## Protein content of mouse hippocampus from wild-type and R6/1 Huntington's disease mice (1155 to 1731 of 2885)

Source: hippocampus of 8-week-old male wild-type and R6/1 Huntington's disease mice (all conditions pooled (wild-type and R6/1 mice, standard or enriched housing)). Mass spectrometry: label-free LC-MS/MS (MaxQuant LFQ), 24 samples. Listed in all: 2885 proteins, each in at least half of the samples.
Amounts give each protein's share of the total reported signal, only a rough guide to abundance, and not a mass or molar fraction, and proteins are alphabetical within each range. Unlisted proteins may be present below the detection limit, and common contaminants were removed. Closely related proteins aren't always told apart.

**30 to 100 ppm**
symbol,protein
Abcb7,"Iron-sulfur clusters transporter ABCB7, mitochondrial"
Abce1,ATP-binding cassette sub-family E member 1
Ablim1,Actin-binding LIM protein 1
Ablim2,Actin-binding LIM protein 2
Acaa1a,"3-ketoacyl-CoA thiolase A, peroxisomal"
Acad9,"Complex I assembly factor ACAD9, mitochondrial"
Acadm,"Medium-chain specific acyl-CoA dehydrogenase, mitochondrial"
Acadsb,"Short/branched chain specific acyl-CoA dehydrogenase, mitochondrial"
Acadvl,"Very long-chain specific acyl-CoA dehydrogenase, mitochondrial"
Acot11,Acyl-coenzyme A thioesterase 11
Acot2,"Acyl-coenzyme A thioesterase 2, mitochondrial"
Acot9/Acot10,"Acyl-coenzyme A thioesterase 9, mitochondrial"
Acsf2,"Medium-chain acyl-CoA ligase ACSF2, mitochondrial"
Acsl1,Long-chain-fatty-acid--CoA ligase 1
Actn2,Alpha-actinin-2
Acyp1,Acylphosphatase-1
Adam11,Disintegrin and metalloproteinase domain-containing protein 11
Adcy9,Adenylate cyclase type 9
Adgrl3,Adhesion G protein-coupled receptor L3
Agfg1,Arf-GAP domain and FG repeat-containing protein 1
Ahcyl2,Putative adenosylhomocysteinase 3
Aimp1,Aminoacyl tRNA synthase complex-interacting multifunctional protein 1
Akr7a2,Aflatoxin B1 aldehyde reductase member 2
Aldh1a1,Aldehyde dehydrogenase 1A1
Aldh3a2,Aldehyde dehydrogenase family 3 member A2
Aldh4a1,"Delta-1-pyrroline-5-carboxylate dehydrogenase, mitochondrial"
Aldh9a1,4-trimethylaminobutyraldehyde dehydrogenase
Alyref/Alyref2,THO complex subunit 4
Anxa6,Annexin A6
Ap1g1,AP-1 complex subunit gamma-1
Ap3m2,AP-3 complex subunit mu-2
Apex1,DNA repair nuclease/redox regulator APEX1
Apmap,Adipocyte plasma membrane-associated protein
App,Amyloid-beta precursor protein
Aqp4,Aquaporin-4
Arf1,ADP-ribosylation factor 1
Arf6,ADP-ribosylation factor 6
Arfip2,Arfaptin-2
Arhgap35,Rho GTPase-activating protein 35
Arhgap39,Rho GTPase-activating protein 39
Arhgap44,Rho GTPase-activating protein 44
Arl6ip5,PRA1 family protein 3
Arl8a,ADP-ribosylation factor-like protein 8A
Armc1,Armadillo repeat-containing protein 1
Armc10,Armadillo repeat-containing protein 10
Arrb1,Beta-arrestin-1
Arsb,Arylsulfatase B
Asphd2,Aspartate beta-hydroxylase domain-containing protein 2
Atad1,Outer mitochondrial transmembrane helix translocase
Atad3a,ATPase family AAA domain-containing protein 3A
Atcay,Caytaxin
Atxn10,Ataxin-10
Bag6,Large proline-rich protein BAG6
Bcas1,Breast carcinoma-amplified sequence 1 homolog
Bcat1,"Branched-chain-amino-acid aminotransferase, cytosolic"
Bcl2l13,Bcl-2-like protein 13
Blvra,Biliverdin reductase A
Blvrb,Flavin reductase (NADPH)
Braf,Serine/threonine-protein kinase B-raf
Brsk1,Serine/threonine-protein kinase BRSK1
Btbd8,BTB/POZ domain-containing protein 8
Btf3l4,Transcription factor BTF3 homolog 4
C2cd2l,Phospholipid transfer protein C2CD2L
Cab39,Calcium-binding protein 39
Cacna1e,Voltage-dependent R-type calcium channel subunit alpha-1E
Cacna2d3,Voltage-dependent calcium channel subunit alpha-2/delta-3
Cacnb4,Voltage-dependent L-type calcium channel subunit beta-4
Camk4,Calcium/calmodulin-dependent protein kinase type IV
Camkk1,Calcium/calmodulin-dependent protein kinase kinase 1
Capn5,Calpain-5
Capns1,Calpain small subunit 1
Caprin1,Caprin-1
Capza1,F-actin-capping protein subunit alpha
Carmil2,"Capping protein, Arp2/3 and myosin-I linker protein 2"
Cbx3,Chromobox protein homolog 3
Ccar2,Cell cycle and apoptosis regulator protein 2
Ccdc177,Coiled-coil domain-containing protein 177
Ccsap,"Centriole, cilia and spindle-associated protein"
Cd200,OX-2 membrane glycoprotein
Cd9,CD9 antigen
Cdc42bpb,Serine/threonine-protein kinase MRCK beta
Cdh11,Cadherin-11
Cdv3,Protein CDV3
Celf2,CUGBP Elav-like family member 2
Cenpv,Centromere protein V
Chchd2,Coiled-coil-helix-coiled-coil-helix domain-containing protein 2
Chchd4,Mitochondrial intermembrane space import and assembly protein 40
Chchd6,MICOS complex subunit Mic25
Chmp4b,Charged multivesicular body protein 4b
Ckap4,Cytoskeleton-associated protein 4
Clip1,CAP-Gly domain-containing linker protein 1
Cluh,Clustered mitochondria protein homolog
Clybl,"Citramalyl-CoA lyase, mitochondrial"
Cmas,N-acylneuraminate cytidylyltransferase
Cnbp,Cellular nucleic acid-binding protein
Cnpy2,Protein canopy homolog 2
Cntfr,Ciliary neurotrophic factor receptor subunit alpha
Copa,Coatomer subunit alpha
Copb1,Coatomer subunit beta
Copg1,Coatomer subunit gamma-1
Cops3,COP9 signalosome complex subunit 3
Cops5,COP9 signalosome complex subunit 5
Cops8,COP9 signalosome complex subunit 8
Coq9,"Ubiquinone biosynthesis protein COQ9, mitochondrial"
Cox7a2l,"Cytochrome c oxidase subunit 7A2-like, mitochondrial"
Cpne4,Copine-4
Cpne7,Copine-7
Cpt1c,Palmitoyl thioesterase CPT1C
Crkl,Crk-like protein
Cryab,Alpha-crystallin B chain
Cryz,Quinone oxidoreductase
Csnk2a2,Casein kinase II subunit alpha'
Ctnnd1,Catenin delta-1
Cttnbp2,Cortactin-binding protein 2
Cyb5a,Cytochrome b5
Cyb5r1,NADH-cytochrome b5 reductase 1
Cyfip1,Cytoplasmic FMR1-interacting protein 1
Cyria,CYFIP-related Rac1 interactor A
Dcps,m7GpppX diphosphatase
Dctn3,Dynactin subunit 3
Dctn4,Dynactin subunit 4
Ddost,Dolichyl-diphosphooligosaccharide--protein glycosyltransferase 48 kDa subunit
Ddt,D-dopachrome decarboxylase
Ddx17,Probable ATP-dependent RNA helicase DDX17
Dgkb,Diacylglycerol kinase beta
Dgkz,Diacylglycerol kinase zeta
Dhrs1,Dehydrogenase/reductase SDR family member 1
Dnaja3,"DnaJ homolog subfamily A member 3, mitochondrial"
Dnm2,Dynamin-2
Dock4,Dedicator of cytokinesis protein 4
Drg2,Developmentally-regulated GTP-binding protein 2
Dtd1,D-aminoacyl-tRNA deacylase 1
Dtna,Dystrobrevin alpha
Dync1i2,Cytoplasmic dynein 1 intermediate chain 2
Dync1li2,Cytoplasmic dynein 1 light intermediate chain 2
Dynlt3,Dynein light chain Tctex-type 3
Eci1,"Enoyl-CoA delta isomerase 1, mitochondrial"
Eea1,Early endosome antigen 1
Efr3b,Protein EFR3 homolog B
Ehd1,EH domain-containing protein 1
Eif1,Eukaryotic translation initiation factor 1
Eif1b,Eukaryotic translation initiation factor 1b
Eif2s1,Eukaryotic translation initiation factor 2 subunit 1
Eif3c,Eukaryotic translation initiation factor 3 subunit C
Eif3f,Eukaryotic translation initiation factor 3 subunit F
Eif3g,Eukaryotic translation initiation factor 3 subunit G
Eif3i,Eukaryotic translation initiation factor 3 subunit I
Eif3l,Eukaryotic translation initiation factor 3 subunit L
Eif4a1,Eukaryotic initiation factor 4A-I
Eif4e,Eukaryotic translation initiation factor 4E
Eif5,Eukaryotic translation initiation factor 5
Eipr1,EARP and GARP complex-interacting protein 1
Elavl1,ELAV-like protein 1
Elavl4,ELAV-like protein 4
Elfn2,Protein phosphatase 1 regulatory subunit 29
Elmo2,Engulfment and cell motility protein 2
Emc1,ER membrane protein complex subunit 1
Eml2,Echinoderm microtubule-associated protein-like 2
Enah,Protein enabled homolog
Endod1,Endonuclease domain-containing 1 protein
Epdr1,Mammalian ependymin-related protein 1
Epn2,Epsin-2
Erh,Enhancer of rudimentary homolog
Erlin2,Erlin-2
Ermn,Ermin
Erp29,Endoplasmic reticulum resident protein 29
Erp44,Endoplasmic reticulum resident protein 44
Etf1,Eukaryotic peptide chain release factor subunit 1
Exoc2,Exocyst complex component 2
Exoc4,Exocyst complex component 4
Exoc5,Exocyst complex component 5
Exoc7,Exocyst complex component 7
Faf2,FAS-associated factor 2
FAM120A,Constitutive coactivator of PPAR-gamma-like protein 1
Fam162a,Protein FAM162A
Farp1,"FERM, ARHGEF and pleckstrin domain-containing protein 1"
Farsa,Phenylalanine--tRNA ligase alpha subunit
Fbxo41,F-box only protein 41
Fdps,Farnesyl pyrophosphate synthase
Fech,"Ferrochelatase, mitochondrial"
Fermt2,Fermitin family homolog 2
Fkbp4,Peptidyl-prolyl cis-trans isomerase FKBP4
Fkbp8,Peptidyl-prolyl cis-trans isomerase FKBP8
Fn3krp,Ketosamine-3-kinase
Frrs1l,DOMON domain-containing protein FRRS1L
Fsd1,Fibronectin type III and SPRY domain-containing protein 1
Fth1,Ferritin heavy chain
G6pdx,Glucose-6-phosphate 1-dehydrogenase X
Gaa,Lysosomal alpha-glucosidase
Gabarapl1,Gamma-aminobutyric acid receptor-associated protein-like 1
Gabarapl2,Gamma-aminobutyric acid receptor-associated protein-like 2
Gabbr1,Gamma-aminobutyric acid type B receptor subunit 1
Gabbr2,Gamma-aminobutyric acid type B receptor subunit 2
Gabrg2,Gamma-aminobutyric acid receptor subunit gamma-2
Gart,Trifunctional purine biosynthetic protein adenosine-3
Gas7,Growth arrest-specific protein 7
Gatd1,Glutamine amidotransferase-like class 1 domain-containing protein 1
Gclc,Glutamate--cysteine ligase catalytic subunit
Gcsh,"Glycine cleavage system H protein, mitochondrial"
Ggt7,Glutathione hydrolase 7
Gk,Glycerol kinase
Glg1,Golgi apparatus protein 1
Glrx5,"Glutaredoxin-related protein 5, mitochondrial"
Gnai3,Guanine nucleotide-binding protein G(i) subunit alpha-3
Gng4,Guanine nucleotide-binding protein G(I)/G(S)/G(O) subunit gamma-4
Gnl1,Guanine nucleotide-binding protein-like 1
Gorasp2,Golgi reassembly-stacking protein 2
Gpc1,Glypican-1
Gpr37l1,G-protein coupled receptor 37-like 1
Gps1,COP9 signalosome complex subunit 1
Gpx1,Glutathione peroxidase 1
Gpx4,Phospholipid hydroperoxide glutathione peroxidase GPX4
Grin2a,"Glutamate receptor ionotropic, NMDA 2A"
Gripap1,GRIP1-associated protein 1
Grk2,Beta-adrenergic receptor kinase 1
Grm2,Metabotropic glutamate receptor 2
Grm5,Metabotropic glutamate receptor 5
Gspt1,Eukaryotic peptide chain release factor GTP-binding subunit ERF3A
Gss,Glutathione synthetase
Gucy1a2,"Guanylate cyclase 1, soluble, alpha 2"
Gucy1b1,Guanylate cyclase soluble subunit beta-1
H1-5,Histone H1.5
H2bu2/H2bc26/H2bc21,H2B.U histone 2
Hadh,"Hydroxyacyl-coenzyme A dehydrogenase, mitochondrial"
Hars1,"Histidine--tRNA ligase, cytoplasmic"
Hdgfl3,Hepatoma-derived growth factor-related protein 3
Hdlbp,Vigilin
Hibadh,"3-hydroxyisobutyrate dehydrogenase, mitochondrial"
Hibch,"3-hydroxyisobutyryl-CoA hydrolase, mitochondrial"
Hint2,Adenosine 5'-monophosphoramidase HINT2
Hip1r,Huntingtin-interacting protein 1-related protein
Hmox2,Heme oxygenase 2
Hnrnpab,Heterogeneous nuclear ribonucleoprotein A/B
Hnrnpc,Heterogeneous nuclear ribonucleoproteins C1/C2
Hnrnpf,Heterogeneous nuclear ribonucleoprotein F
Hnrnpll,Heterogeneous nuclear ribonucleoprotein L-like
Hook3,Protein Hook homolog 3
Hp1bp3,Heterochromatin protein 1-binding protein 3
Hsd17b4,Peroxisomal multifunctional enzyme type 2
Hsdl1,Inactive hydroxysteroid dehydrogenase-like protein 1
Hspa1a/Hspa1b,Heat shock 70 kDa protein 1A
Htt,Huntingtin
Huwe1,E3 ubiquitin-protein ligase HUWE1
Iars1,"Isoleucine--tRNA ligase, cytoplasmic"
Idi1,Isopentenyl-diphosphate Delta-isomerase 1
Ilf2,Interleukin enhancer-binding factor 2
Ilf3,Interleukin enhancer-binding factor 3
Itpr1,"Inositol 1,4,5-trisphosphate-gated calcium channel ITPR1"
Kalrn,Kalirin
Kcna2/Kcna3,Potassium voltage-gated channel subfamily A member 2
Kcnd2,A-type voltage-gated potassium channel KCND2
Kcnma1,Calcium-activated potassium channel subunit alpha-1
Kctd16,BTB/POZ domain-containing protein KCTD16
Khdrbs1,"KH domain-containing, RNA-binding, signal transduction-associated protein 1"
Klc2,Kinesin light chain 2
Kpna3,Importin subunit alpha-4
Ksr1,Kinase suppressor of Ras 1
Lars1,"Leucine--tRNA ligase, cytoplasmic"
Lasp1,LIM and SH3 domain protein 1
Lgals1,Galectin-1
Lingo1,Leucine-rich repeat and immunoglobulin-like domain-containing nogo receptor-interacting protein 1
Lrpap1,Alpha-2-macroglobulin receptor-associated protein
Lrrc47,Leucine-rich repeat-containing protein 47
Lrrc59,Leucine-rich repeat-containing protein 59
Ly6h,Lymphocyte antigen 6H
Lypla2,Acyl-protein thioesterase 2
M6pr,Cation-dependent mannose-6-phosphate receptor
Macrod1,ADP-ribose glycohydrolase MACROD1
Mal2,Protein MAL2
Map1lc3a,Microtubule-associated protein 1 light chain 3 alpha
Map1lc3b,Microtubule-associated protein 1 light chain 3 beta
Map1s,Microtubule-associated protein 1S
Map2k2,Dual specificity mitogen-activated protein kinase kinase 2
Map6d1,MAP6 domain-containing protein 1
Mapk8ip3,C-Jun-amino-terminal kinase-interacting protein 3
Mark2,Serine/threonine-protein kinase MARK2
Mars1,"Methionine--tRNA ligase, cytoplasmic"
Mat2a,S-adenosylmethionine synthase isoform type-2
Mat2b,Methionine adenosyltransferase 2 subunit beta
Mccc2,"Methylcrotonoyl-CoA carboxylase beta chain, mitochondrial"
Me2,"NAD-dependent malic enzyme, mitochondrial"
Mecp2,Methyl-CpG-binding protein 2
Mecr,"Enoyl-[acyl-carrier-protein] reductase, mitochondrial"
Mff,Mitochondrial fission factor
Mfn2,Mitofusin-2
Micos13,MICOS complex subunit MIC13
Micu3,"Calcium uptake protein 3, mitochondrial"
Mmut,"Methylmalonyl-CoA mutase, mitochondrial"
Mob4,MOB-like protein phocein
Mpi,Mannose-6-phosphate isomerase
Mpp1,55 kDa erythrocyte membrane protein
Mpp3,MAGUK p55 subfamily member 3
Mprip,Myosin phosphatase Rho-interacting protein
Mrpl12,Large ribosomal subunit protein bL12m
Mtarc2,Mitochondrial amidoxime reducing component 2
Mtdh,Protein LYRIC
Mthfd1l,"Monofunctional C1-tetrahydrofolate synthase, mitochondrial"
Mtmr1,Phosphatidylinositol-3-phosphate phosphatase MTMR1
Mtor,Serine/threonine-protein kinase mTOR
Mtx1,Metaxin-1
Mtx2,Metaxin-2
Myadm,Myeloid-associated differentiation marker
Myef2,Myelin expression factor 2
Myl12b,Myosin regulatory light chain 12B
Myo6,Unconventional myosin-VI
Nadk2,"NAD kinase 2, mitochondrial"
Nae1,NEDD8-activating enzyme E1 regulatory subunit
Nampt,Nicotinamide phosphoribosyltransferase
Nap1l1,Nucleosome assembly protein 1-like 1
Ncald,Neurocalcin-delta
Nckipsd,NCK-interacting protein with SH3 domain
Ncs1,Neuronal calcium sensor 1
Ndrg1,Protein NDRG1
Ndufb1,NADH dehydrogenase [ubiquinone] 1 beta subcomplex subunit 1
Ndufb11,"NADH dehydrogenase [ubiquinone] 1 beta subcomplex subunit 11, mitochondrial"
Ndufb6,NADH dehydrogenase [ubiquinone] 1 beta subcomplex subunit 6
Ndufs7,"NADH dehydrogenase [ubiquinone] iron-sulfur protein 7, mitochondrial"
Nebl,LIM zinc-binding domain-containing Nebulette
Necab2,N-terminal EF-hand calcium-binding protein 2
Nectin1,Nectin-1
Nedd4l,E3 ubiquitin-protein ligase NEDD4-like
Nfs1,Cysteine desulfurase
Nif3l1,NIF3-like protein 1
Nisch,Nischarin
Nit1,Deaminated glutathione amidase
Nit2,Omega-amidase NIT2
Nlgn2,Neuroligin-2
Nmt1,Glycylpeptide N-tetradecanoyltransferase 1
Nol3,Nucleolar protein 3
Nomo1,BOS complex subunit NOMO1
Nrp1,Neuropilin-1
Nucb1,Nucleobindin-1
Nudt21,Cleavage and polyadenylation specificity factor subunit 5
Nudt3,Diphosphoinositol polyphosphate phosphohydrolase 1
Numbl,Numb-like protein
Nutf2,Nuclear transport factor 2
Ociad1,OCIA domain-containing protein 1
Ociad2,OCIA domain-containing protein 2
Oga,Protein O-GlcNAcase
Osbpl1a,Oxysterol-binding protein-related protein 1
Pacsin2,Protein kinase C and casein kinase substrate in neurons protein 2
Paics,Bifunctional phosphoribosylaminoimidazole carboxylase/phosphoribosylaminoimidazole succinocarboxamide synthetase
Pakap,PALM2-AKAP2 fusion protein
Pcyt2,Ethanolamine-phosphate cytidylyltransferase
Pdcd5,Programmed cell death protein 5
Pde1b,"Dual specificity calcium/calmodulin-dependent 3',5'-cyclic nucleotide phosphodiesterase 1B"
Pdk2,"[Pyruvate dehydrogenase (acetyl-transferring)] kinase isozyme 2, mitochondrial"
Pdk3,"[Pyruvate dehydrogenase (acetyl-transferring)] kinase isozyme 3, mitochondrial"
Pepd,Xaa-Pro dipeptidase
Pfas,Phosphoribosylformylglycinamidine synthase
Pfdn1,Prefoldin subunit 1
Pfdn5,Prefoldin subunit 5
Pfdn6,Prefoldin subunit 6
Pgam2,Phosphoglycerate mutase 2
Pgam5,"Serine/threonine-protein phosphatase PGAM5, mitochondrial"
Phactr1,Phosphatase and actin regulator 1
Phpt1,14 kDa phosphohistidine phosphatase
Picalm,Phosphatidylinositol-binding clathrin assembly protein
Pin1,Peptidyl-prolyl cis-trans isomerase NIMA-interacting 1
Pip4k2c,Phosphatidylinositol 5-phosphate 4-kinase type-2 gamma
Pitpnm1,Membrane-associated phosphatidylinositol transfer protein 1
Pkp4,Plakophilin-4
Plaa,Phospholipase A-2-activating protein
Plch2,"1-phosphatidylinositol 4,5-bisphosphate phosphodiesterase eta-2"
Pld3,5'-3' exonuclease PLD3
Plppr2,Phospholipid phosphatase-related protein type 2
Plxnb1,Plexin-B1
Pmpca,Mitochondrial-processing peptidase subunit alpha
Pnp,Purine nucleoside phosphorylase
Polr2m,DNA-directed RNA polymerase II subunit GRINL1A
Ppm1f,Protein phosphatase 1F
Ppp1cc,Serine/threonine-protein phosphatase PP1-gamma catalytic subunit
Ppp1r12a,Protein phosphatase 1 regulatory subunit 12A
Ppp1r1a,Protein phosphatase 1 regulatory subunit 1A
Ppp1r2,Protein phosphatase inhibitor 2
Ppp6c,Serine/threonine-protein phosphatase 6 catalytic subunit
Ppt1,Palmitoyl-protein thioesterase 1
Prkacb,cAMP-dependent protein kinase catalytic subunit beta
Prkar1a,cAMP-dependent protein kinase type I-alpha regulatory subunit
Prkcsh,Glucosidase 2 subunit beta
Prnp,Major prion protein
Prrt1,Proline-rich transmembrane protein 1
Prune1,Exopolyphosphatase PRUNE1
Prxl2a,Peroxiredoxin-like 2A
Prxl2b,Prostamide/prostaglandin F synthase
Psmb2,Proteasome subunit beta type-2
Psmb7,Proteasome subunit beta type-7
Psmc1,26S proteasome regulatory subunit 4
Psmc3,26S proteasome regulatory subunit 6A
Psmd12,26S proteasome non-ATPase regulatory subunit 12
Psmd13,26S proteasome non-ATPase regulatory subunit 13
Psmd4,26S proteasome non-ATPase regulatory subunit 4
Psmd5,26S proteasome non-ATPase regulatory subunit 5
Psmd6,26S proteasome non-ATPase regulatory subunit 6
Psmd7,26S proteasome non-ATPase regulatory subunit 7
Psmd8,26S proteasome non-ATPase regulatory subunit 8
Psme1,Proteasome activator complex subunit 1
Pspc1,Paraspeckle component 1
Ptbp2,Polypyrimidine tract-binding protein 2
Ptges2,Prostaglandin E synthase 2
Ptpn11,Tyrosine-protein phosphatase non-receptor type 11
Ptpra,Receptor-type tyrosine-protein phosphatase alpha
Pzp,Pregnancy zone protein
Q8C3W1,Uncharacterized protein C1orf198 homolog
Rab12,Ras-related protein Rab-12
Rab18,Ras-related protein Rab-18
Rab21,Ras-related protein Rab-21
Rab3gap1,Rab3 GTPase-activating protein catalytic subunit
Rab3gap2,Rab3 GTPase-activating protein non-catalytic subunit
Rab4b,Ras-related protein Rab-4B
Rab5b,Ras-related protein Rab-5B
Rab8b,Ras-related protein Rab-8B
Rabep1,Rab GTPase-binding effector protein 1
Rapgef4,Rap guanine nucleotide exchange factor 4
Rars1,"Arginine--tRNA ligase, cytoplasmic"
Rasa3,Ras GTPase-activating protein 3
Rbbp4,Histone-binding protein RBBP4
Rbm14,RNA-binding protein 14
Rbm3,RNA-binding protein 3
Rdx,Radixin
Rgs14,Regulator of G-protein signaling 14
Rhot1,Mitochondrial Rho GTPase 1
Rimbp2,RIMS-binding protein 2
Rmdn3,Regulator of microtubule dynamics protein 3
Rnf14,E3 ubiquitin-protein ligase RNF14
Rnf214,RING finger protein 214
Rnmt,mRNA cap guanine-N(7) methyltransferase
Rpl10/Rpl10l,Large ribosomal subunit protein uL16
Rpl11,Large ribosomal subunit protein uL5
RPL13A,Large ribosomal subunit protein uL13
Rpl14,Large ribosomal subunit protein eL14
Rpl17,Large ribosomal subunit protein uL22
Rpl22,Large ribosomal subunit protein eL22
Rpl23,Large ribosomal subunit protein uL14
Rpl24,Large ribosomal subunit protein eL24
Rpl26,Large ribosomal subunit protein uL24
Rpl27a,Large ribosomal subunit protein uL15
Rpl29,Large ribosomal subunit protein eL29
Rpl30,Large ribosomal subunit protein eL30
Rpl32,Large ribosomal subunit protein eL32
Rpl34,Large ribosomal subunit protein eL34
Rpl35,Large ribosomal subunit protein uL29
Rpl5,Large ribosomal subunit protein uL18
Rps10,Small ribosomal subunit protein eS10
Rps13,Small ribosomal subunit protein uS15
Rps15a,Small ribosomal subunit protein uS8
Rps16,Small ribosomal subunit protein uS9
Rps18,Small ribosomal subunit protein uS13
Rps19,Small ribosomal subunit protein eS19
Rps23,Small ribosomal subunit protein uS12
Rps26,Small ribosomal subunit protein eS26
Rps27,Small ribosomal subunit protein eS27
Rps5,Small ribosomal subunit protein uS7
Rps6,Small ribosomal subunit protein eS6
Ruvbl1,RuvB-like 1
Ruvbl2,RuvB-like 2
S100b,Protein S100-B
Sacm1l,Phosphatidylinositol-3-phosphatase SAC1
Sae1,SUMO-activating enzyme subunit 1
Safb,Scaffold attachment factor B1
Scamp3,Secretory carrier-associated membrane protein 3
Sccpdh,Saccharopine dehydrogenase-like oxidoreductase
Scg2,Secretogranin-2
Scn1b,Sodium channel regulatory subunit beta-1
Sdcbp,Syntenin-1
Sdhc,"Succinate dehydrogenase cytochrome b560 subunit, mitochondrial"
Sec13,Protein SEC13 homolog
Sec22b,Vesicle-trafficking protein SEC22b
Sec23a,Protein transport protein Sec23A
Sec24c,"Sec24-related gene family, member C (S. cerevisiae)"
Selenbp1/Selenbp2,Methanethiol oxidase
Septin4,Septin-4
Septin5,Septin-5
Sez6l,Seizure 6-like protein
Sez6l2,Seizure 6-like protein 2
Sgta,Small glutamine-rich tetratricopeptide repeat-containing protein alpha
Sgtb,Small glutamine-rich tetratricopeptide repeat-containing protein beta
Sh3bgrl3,SH3 domain-binding glutamic acid-rich-like protein 3
Shank3,SH3 and multiple ankyrin repeat domains protein 3
Shisa6,Protein shisa-6
Sik3,Serine/threonine-protein kinase SIK3
Sipa1l1,Signal-induced proliferation-associated 1-like protein 1
Slc12a2,Solute carrier family 12 member 2
Slc1a4,Neutral amino acid transporter A
Slc25a18,Mitochondrial glutamate carrier 2
Slc25a23,Mitochondrial adenyl nucleotide antiporter SLC25A23
Slc25a46,Mitochondrial outer membrane protein SLC25A46
Slc2a1,"Solute carrier family 2, facilitated glucose transporter member 1"
Slc30a3,Probable proton-coupled zinc antiporter SLC30A3
Slk,STE20-like serine/threonine-protein kinase
Smap1,Stromal membrane-associated protein 1
Smap2,Stromal membrane-associated protein 2
Sms,Spermine synthase
Snph,Syntaphilin
Snrnp200,U5 small nuclear ribonucleoprotein 200 kDa helicase
Snrpd1,Small nuclear ribonucleoprotein Sm D1
Snrpd3,Small nuclear ribonucleoprotein Sm D3
Snta1,Alpha-1-syntrophin
Snx1,Sorting nexin-1
Snx2,Sorting nexin-2
Snx6,Sorting nexin-6
Sorbs1,Sorbin and SH3 domain-containing protein 1
Sorbs2,Sorbin and SH3 domain-containing protein 2
Sort1,Sortilin
Sparcl1,SPARC-like protein 1
Sptbn4,Spectrin beta chain
Srgap2,SLIT-ROBO Rho GTPase-activating protein 2
Sri,Sorcin
Srm,Spermidine synthase
Srsf7,Serine/arginine-rich splicing factor 7
Ssb,Lupus La protein homolog
Stoml2,"Stomatin-like protein 2, mitochondrial"
Strn3,Striatin-3
Stum,Protein stum homolog
Stx7,Syntaxin-7
Sult4a1,Sulfotransferase 4A1
Syt12,Synaptotagmin-12
Syt3,Synaptotagmin-3
Syt7,Synaptotagmin-7
Tbc1d10b,TBC1 domain family member 10B
Tbcb,Tubulin-folding cofactor B
Tecr,Very-long-chain enoyl-CoA reductase
Them4,Acyl-coenzyme A thioesterase THEM4
Timm13,Mitochondrial import inner membrane translocase subunit Tim13
Timm29,Mitochondrial import inner membrane translocase subunit Tim29
Timm44,Mitochondrial import inner membrane translocase subunit TIM44
Timm8a1/Timm8a2,Mitochondrial import inner membrane translocase subunit Tim8 A
Tiprl,TIP41-like protein
Tmed7,Transmembrane p24-trafficking protein 7
Tmem30a,Cell cycle control protein 50A
Tmem65,Transmembrane protein 65
Tmpo,"Lamina-associated polypeptide 2, isoforms beta/delta/epsilon/gamma"
Tmx2,Thioredoxin-related transmembrane protein 2
Tnik,Traf2 and NCK-interacting protein kinase
Tnpo2,Transportin-2
Tollip,Toll-interacting protein
Tom1,Target of Myb1 membrane trafficking protein
Tomm34,Mitochondrial import receptor subunit TOM34
Tpd52,Tumor protein D52
Tpd52l2,Tumor protein D54
Tpm3-rs7,"Tropomyosin 3, related sequence 7"
Tpm4,Tropomyosin alpha-4 chain
Tppp3,Tubulin polymerization-promoting protein family member 3
Tra2b,Transformer-2 protein homolog beta
Trap1,"Heat shock protein 75 kDa, mitochondrial"
Trappc3,Trafficking protein particle complex subunit 3
Tsfm,"Elongation factor Ts, mitochondrial"
Tsn,Translin
Txn2,"Thioredoxin, mitochondrial"
Txndc17,Thioredoxin domain-containing protein 17
U2af2,Splicing factor U2AF 65 kDa subunit
Ubap2l,Ubiquitin-associated protein 2-like
Ube2k,Ubiquitin-conjugating enzyme E2 K
Ubqln1,Ubiquilin-1
Ubr4,E3 ubiquitin-protein ligase UBR4
Ubxn6,UBX domain-containing protein 6
Ufm1,Ubiquitin-fold modifier 1
Upf1,Regulator of nonsense transcripts 1
Usp7,Ubiquitin carboxyl-terminal hydrolase 7
Vamp1,Vesicle-associated membrane protein 1
Vat1,Synaptic vesicle membrane protein VAT-1 homolog
Vcpip1,Deubiquitinating protein VCPIP1
Vgf,Neurosecretory protein VGF
Vps13c,Intermembrane lipid transfer protein VPS13C
Vps26a,Vacuolar protein sorting-associated protein 26A
Vps45,Vacuolar protein sorting-associated protein 45
Vps51,Vacuolar protein sorting-associated protein 51 homolog
Vps52,Vacuolar protein sorting-associated protein 52 homolog
Wasf3,Actin-binding protein WASF3
Wasl,Actin nucleation-promoting factor WASL
Wbp2,WW domain-binding protein 2
Wdfy3,WD repeat and FYVE domain-containing protein 3
Wdr13,WD repeat-containing protein 13
Wdr48,WD repeat-containing protein 48
Wdr77,Methylosome protein WDR77
Wfs1,Wolframin
Xpo7,Exportin-7